# Caenorhabditis elegans pdhb-1 – Pyruvate dehydrogenase E1 component subunit beta, mitochondrial

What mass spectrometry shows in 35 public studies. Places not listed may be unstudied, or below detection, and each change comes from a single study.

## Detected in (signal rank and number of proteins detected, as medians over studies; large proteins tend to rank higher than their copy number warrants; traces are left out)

• dauer larva	#100 of 3100 (1 study)
• larva	#160 of 3300 (1 study)
• whole worm	#150 of 1400 (1 study)
• whole body	#350 of 4900 (10 studies, middle half 290 to 440)
• gravid adult	#300 of 3400 (1 study)
• whole organism	#360 of 4100 (6 studies, 170 to 640)
• intestine	#270 of 2100 (1 study)
• whole animal	#390 of 4300 (5 studies, 240 to 600)
• L4 larva	#370 of 3800 (2 studies, 370 to 380)
• gonad	#310 of 2500 (1 study)
• adult worm	#330 of 2100 (1 study)
• young adult	#590 of 4900 (3 studies, 190 to 910)
• whole body (Caenorhabditis elegans with Salmonella enterica)	#190 of 320 (1 study)
• embryo	#570 of 1900 (1 study)

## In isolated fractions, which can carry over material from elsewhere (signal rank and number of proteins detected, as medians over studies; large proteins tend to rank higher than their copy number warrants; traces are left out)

• L4 larva, mitochondria	#290 of 5900 (1 study)
• whole-animal lysate, soluble fraction	#270 of 4000 (1 study)
• whole-animal lysate, insoluble fraction	#250 of 2700 (1 study)
• whole animal, insoluble fraction	#510 of 3900 (1 study)
• whole animal, polysomes	#790 of 2900 (1 study)

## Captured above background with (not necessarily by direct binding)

• TurboID::PRG-1 pull-down vs TurboID::PIE-1 3'UTR control [TurboID proximity-labelling pull-downs from adult Caenorhabditis elegans]: 2.8-fold (n=3)
• TurboID::NPP-14 pull-down vs TurboID::PIE-1 3'UTR control [TurboID proximity-labelling pull-downs from adult Caenorhabditis elegans]: 3-fold (n=3)

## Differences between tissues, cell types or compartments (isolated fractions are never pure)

• gonad vs intestine, tissue pooled from five worms [Caenorhabditis elegans]: 1.9-fold lower (n=4)
• gonad vs intestine [Caenorhabditis elegans]: 2.1-fold lower (n=3)